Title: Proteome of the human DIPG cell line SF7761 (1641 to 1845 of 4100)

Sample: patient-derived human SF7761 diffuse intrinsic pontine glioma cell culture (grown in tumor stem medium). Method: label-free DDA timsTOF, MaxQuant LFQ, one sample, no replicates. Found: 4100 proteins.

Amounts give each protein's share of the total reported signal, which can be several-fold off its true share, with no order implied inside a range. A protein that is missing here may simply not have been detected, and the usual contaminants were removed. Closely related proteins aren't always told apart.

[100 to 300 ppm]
gene	accession	protein
ARF6	P62330	ADP-ribosylation factor 6
ASTN1	O14525	Astrotactin-1
ATP6V1E1	P36543	V-type proton ATPase subunit E 1
B2M	P61769	Beta-2-microglobulin
BCLAF1	Q9NYF8	Bcl-2-associated transcription factor 1
BTBD17	A6NE02	BTB/POZ domain-containing protein 17
CA14	Q9ULX7	Carbonic anhydrase 14
CBL	P22681	E3 ubiquitin-protein ligase CBL
CCAR1	Q8IX12	Cell division cycle and apoptosis regulator protein 1
CD276	Q5ZPR3	CD276 antigen
COLGALT2	Q8IYK4	Procollagen galactosyltransferase 2
COQ6	Q9Y2Z9	Ubiquinone biosynthesis monooxygenase COQ6, mitochondrial
CORO1B	Q9BR76	Coronin-1B
CORO2B	Q9UQ03	Coronin-2B
CPOX	P36551	Oxygen-dependent coproporphyrinogen-III oxidase, mitochondrial
CPSF1	Q10570	Cleavage and polyadenylation specificity factor subunit 1
CPSF7	Q8N684	Cleavage and polyadenylation specificity factor subunit 7
CPT2	P23786	Carnitine O-palmitoyltransferase 2, mitochondrial
CSDE1	O75534	Cold shock domain-containing protein E1
CUL1	Q13616	Cullin-1
CYFIP2	Q96F07	Cytoplasmic FMR1-interacting protein 2
DIAPH1	O60610	Protein diaphanous homolog 1
DNAJC11	Q9NVH1	DnaJ homolog subfamily C member 11
DNAJC13	O75165	DnaJ homolog subfamily C member 13
DRG1	Q9Y295	Developmentally-regulated GTP-binding protein 1
EIF2S2	P20042	Eukaryotic translation initiation factor 2 subunit 2
EIF4A2	Q14240	Eukaryotic initiation factor 4A-II
ELAC2	Q9BQ52	Zinc phosphodiesterase ELAC protein 2
ENOPH1	Q9UHY7	Enolase-phosphatase E1
EP400	Q96L91	E1A-binding protein p400
F11R	Q9Y624	Junctional adhesion molecule A
FAM114A1	Q8IWE2	Protein NOXP20
FANCI	Q9NVI1	Fanconi anemia group I protein
FIP1L1	Q6UN15	Pre-mRNA 3'-end-processing factor FIP1
FKBP7	Q9Y680	Peptidyl-prolyl cis-trans isomerase FKBP7
FKBP8	Q14318	Peptidyl-prolyl cis-trans isomerase FKBP8
GABARAPL2	P60520	Gamma-aminobutyric acid receptor-associated protein-like 2
GADD45GIP1	Q8TAE8	Large ribosomal subunit protein mL64
HDAC1	Q13547	Histone deacetylase 1
HINT2	Q9BX68	Adenosine 5'-monophosphoramidase HINT2
HIP1R	O75146	Huntingtin-interacting protein 1-related protein
HLA-C	P10321	HLA class I histocompatibility antigen, C alpha chain
HPCAL1	P37235	Hippocalcin-like protein 1
IPO4	Q8TEX9	Importin-4
IRF2BP1	Q8IU81	Interferon regulatory factor 2-binding protein 1
LLGL1	Q15334	Lethal(2) giant larvae protein homolog 1
LSM12	Q3MHD2	Protein LSM12
LTA4H	P09960	Leukotriene A-4 hydrolase
MACROD1	Q9BQ69	ADP-ribose glycohydrolase MACROD1
MAPKAPK2	P49137	MAP kinase-activated protein kinase 2
MON2	Q7Z3U7	Protein MON2 homolog
MRPL11	Q9Y3B7	Large ribosomal subunit protein uL11m
MRPS26	Q9BYN8	Small ribosomal subunit protein mS26
MTARC2	Q969Z3	Mitochondrial amidoxime reducing component 2
MTCL3	Q5TF21	Microtubule cross-linking factor 3
NAT14	Q8WUY8	Probable N-acetyltransferase 14
NCAPG	Q9BPX3	Condensin complex subunit 3
NCBP1	Q09161	Nuclear cap-binding protein subunit 1
NDRG2	Q9UN36	Protein NDRG2
NIT2	Q9NQR4	Omega-amidase NIT2
NSUN2	Q08J23	RNA cytosine C(5)-methyltransferase NSUN2
NUCB1	Q02818	Nucleobindin-1
NUDCD3	Q8IVD9	NudC domain-containing protein 3
NUP160	Q12769	Nuclear pore complex protein Nup160
NUP35	Q8NFH5	Nucleoporin NUP35
NUP98	P52948	Nuclear pore complex protein Nup98-Nup96
OAT	P04181	Ornithine aminotransferase, mitochondrial
OSBPL8	Q9BZF1	Oxysterol-binding protein-related protein 8
OXSR1	O95747	Serine/threonine-protein kinase OSR1
PABPC4	Q13310	Polyadenylate-binding protein 4
PAPSS2	O95340	Bifunctional 3'-phosphoadenosine 5'-phosphosulfate synthase 2
PDIA5	Q14554	Protein disulfide-isomerase A5
PDK1	Q15118	[Pyruvate dehydrogenase (acetyl-transferring)] kinase isozyme 1, mitochondrial
PEG10	Q86TG7	Retrotransposon-derived protein PEG10
PIGT	Q969N2	GPI-anchor transamidase component PIGT
PMVK	Q15126	Phosphomevalonate kinase
POFUT2	Q9Y2G5	GDP-fucose protein O-fucosyltransferase 2
PPP2R5C	Q13362	Serine/threonine-protein phosphatase 2A 56 kDa regulatory subunit gamma isoform
PPP2R5D	Q14738	Serine/threonine-protein phosphatase 2A 56 kDa regulatory subunit delta isoform
PTGES2	Q9H7Z7	Prostaglandin E synthase 2
PTPN11	Q06124	Tyrosine-protein phosphatase non-receptor type 11
PTRH2	Q9Y3E5	Peptidyl-tRNA hydrolase 2, mitochondrial
RALY	Q9UKM9	RNA-binding protein Raly
RANBP2	P49792	E3 SUMO-protein ligase RanBP2
RPL10	P27635	Large ribosomal subunit protein uL16
RUFY3	Q7L099	Protein RUFY3
S100A10	P60903	Protein S100-A10
SACS	Q9NZJ4	Sacsin
SALL2	Q9Y467	Sal-like protein 2
SART3	Q15020	Spliceosome associated factor 3, U4/U6 recycling protein
SDF2L1	Q9HCN8	Stromal cell-derived factor 2-like protein 1
SKIC8	Q9GZS3	Superkiller complex protein 8
SLC12A9	Q9BXP2	Solute carrier family 12 member 9
SMARCC2	Q8TAQ2	SWI/SNF complex subunit SMARCC2
SNRPB2	P08579	U2 small nuclear ribonucleoprotein B''
SNX2	O60749	Sorting nexin-2
SNX27	Q96L92	Sorting nexin-27
SOX5	P35711	Transcription factor SOX-5
SRR	Q9GZT4	Serine racemase
TACO1	Q9BSH4	Translational activator of cytochrome c oxidase 1
TAP2	Q03519	Antigen peptide transporter 2
TCERG1	O14776	Transcription elongation regulator 1
TERF2IP	Q9NYB0	Telomeric repeat-binding factor 2-interacting protein 1
THBS4	P35443	Thrombospondin-4
TMEM109	Q9BVC6	Voltage-gated monoatomic cation channel TMEM109
TMEM214	Q6NUQ4	Transmembrane protein 214
TMEM263	Q8WUH6	Transmembrane protein 263
TMEM68	Q96MH6	DGAT1/2-independent enzyme synthesizing storage lipids
TOMM34	Q15785	Mitochondrial import receptor subunit TOM34
TPP2	P29144	Tripeptidyl-peptidase 2
UQCR10	Q9UDW1	Cytochrome b-c1 complex subunit 9
USO1	O60763	General vesicular transport factor p115
VPS45	Q9NRW7	Vacuolar protein sorting-associated protein 45

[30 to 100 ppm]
gene	accession	description
ABI1	Q8IZP0	Abl interactor 1
ACSF2	Q96CM8	Medium-chain acyl-CoA ligase ACSF2, mitochondrial
ADI1	Q9BV57	Acireductone dioxygenase
ALDH16A1	Q8IZ83	Aldehyde dehydrogenase family 16 member A1
ARF5	P84085	ADP-ribosylation factor 5
ARPC5L	Q9BPX5	Actin-related protein 2/3 complex subunit 5-like protein
BANF1	O75531	Barrier-to-autointegration factor
CAPS	Q13938	Calcyphosin
CD47	Q08722	Leukocyte surface antigen CD47
CDV3	Q9UKY7	Protein CDV3 homolog
CHCHD3	Q9NX63	MICOS complex subunit MIC19
CLPP	Q16740	ATP-dependent Clp protease proteolytic subunit, mitochondrial
COASY	Q13057	Bifunctional coenzyme A synthase
CPSF3	Q9UKF6	Cleavage and polyadenylation specificity factor subunit 3
CSTF3	Q12996	Cleavage stimulation factor subunit 3
CTBP2	P56545	C-terminal-binding protein 2
CTNND1	O60716	Catenin delta-1
CTPS2	Q9NRF8	CTP synthase 2
CTTN	Q14247	Src substrate cortactin
DCTN4	Q9UJW0	Dynactin subunit 4
DHPS	P49366	Deoxyhypusine synthase
DTYMK	P23919	Thymidylate kinase
DYNC1LI1	Q9Y6G9	Cytoplasmic dynein 1 light intermediate chain 1
ECSIT	Q9BQ95	Evolutionarily conserved signaling intermediate in Toll pathway, mitochondrial
EHD1	Q9H4M9	EH domain-containing protein 1
EIF6	P56537	Eukaryotic translation initiation factor 6
EMC3	Q9P0I2	ER membrane protein complex subunit 3
EPN1	Q9Y6I3	Epsin-1
EXOSC2	Q13868	Exosome complex component RRP4
FAF2	Q96CS3	FAS-associated factor 2
FUCA2	Q9BTY2	Plasma alpha-L-fucosidase
GAPVD1	Q14C86	GTPase-activating protein and VPS9 domain-containing protein 1
GPM6A	P51674	Neuronal membrane glycoprotein M6-a
GPX4	P36969	Phospholipid hydroperoxide glutathione peroxidase GPX4
GSS	P48637	Glutathione synthetase
GTF2F1	P35269	General transcription factor IIF subunit 1
HGS	O14964	Hepatocyte growth factor-regulated tyrosine kinase substrate
HMGCL	P35914	Hydroxymethylglutaryl-CoA lyase, mitochondrial
HS2ST1	Q7LGA3	Heparan sulfate 2-O-sulfotransferase 1
IVD	P26440	Isovaleryl-CoA dehydrogenase, mitochondrial
KGD4	P82909	Alpha-ketoglutarate dehydrogenase component 4
LARP1	Q6PKG0	La-related protein 1
LPL	P06858	Lipoprotein lipase
LRPAP1	P30533	Alpha-2-macroglobulin receptor-associated protein
MAGT1	Q9H0U3	Dolichyl-diphosphooligosaccharide--protein glycosyltransferase subunit MAGT1
MAPK3	P27361	Mitogen-activated protein kinase 3
MAPK8IP3	Q9UPT6	C-Jun-amino-terminal kinase-interacting protein 3
MEAK7	Q6P9B6	MTOR-associated protein MEAK7
MRPS16	Q9Y3D3	Small ribosomal subunit protein bS16m
MTAP	Q13126	S-methyl-5'-thioadenosine phosphorylase
NAPA	P54920	Alpha-soluble NSF attachment protein
NDUFA2	O43678	NADH dehydrogenase [ubiquinone] 1 alpha subcomplex subunit 2
NDUFC2/NDUFC2-KCTD14	O95298	NADH dehydrogenase [ubiquinone] 1 subunit C2
NRDC	O43847	Nardilysin
NUDT1	P36639	Oxidized purine nucleoside triphosphate hydrolase
NUDT3	O95989	Diphosphoinositol polyphosphate phosphohydrolase 1
NUP50	Q9UKX7	Nuclear pore complex protein Nup50
PDPR	Q8NCN5	Pyruvate dehydrogenase phosphatase regulatory subunit, mitochondrial
PMPCB	O75439	Mitochondrial-processing peptidase subunit beta
POLR1A	O95602	DNA-directed RNA polymerase I subunit RPA1
PPP6C	O00743	Serine/threonine-protein phosphatase 6 catalytic subunit
PRORP	O15091	Mitochondrial ribonuclease P catalytic subunit
PRPF38B	Q5VTL8	Pre-mRNA-splicing factor 38B
PRRC2A	P48634	Protein PRRC2A
PSAP	P07602	Prosaposin
PSMD5	Q16401	26S proteasome non-ATPase regulatory subunit 5
PUM1	Q14671	Pumilio homolog 1
RBMX	P38159	RNA-binding motif protein, X chromosome
RPL8	P62917	Large ribosomal subunit protein uL2
RSU1	Q15404	Ras suppressor protein 1
SARS2	Q9NP81	Serine--tRNA ligase, mitochondrial
SBDS	Q9Y3A5	Ribosome maturation protein SBDS
SCAMP2	O15127	Secretory carrier-associated membrane protein 2
SCFD1	Q8WVM8	Sec1 family domain-containing protein 1
SDR39U1	Q9NRG7	Epimerase family protein SDR39U1
SGSH	P51688	N-sulphoglucosamine sulphohydrolase
SLC25A40	Q8TBP6	Mitochondrial glutathione transporter SLC25A40
SMPD1	P17405	Sphingomyelin phosphodiesterase
SPART	Q8N0X7	Spartin
SPCS1	Q9Y6A9	Signal peptidase complex subunit 1
TARS2	Q9BW92	Threonine--tRNA ligase, mitochondrial
TDRKH	Q9Y2W6	Tudor and KH domain-containing protein
TFAM	Q00059	Transcription factor A, mitochondrial
TFG	Q92734	Protein TFG
TMED5	Q9Y3A6	Transmembrane emp24 domain-containing protein 5
TOP1	P11387	DNA topoisomerase 1
TP53BP1	Q12888	TP53-binding protein 1
TP53I3	Q53FA7	Quinone oxidoreductase PIG3
UBE2K	P61086	Ubiquitin-conjugating enzyme E2 K
UCHL5	Q9Y5K5	Ubiquitin carboxyl-terminal hydrolase isozyme L5
VAV2	P52735	Guanine nucleotide exchange factor VAV2
VPS4B	O75351	Vacuolar protein sorting-associated protein 4B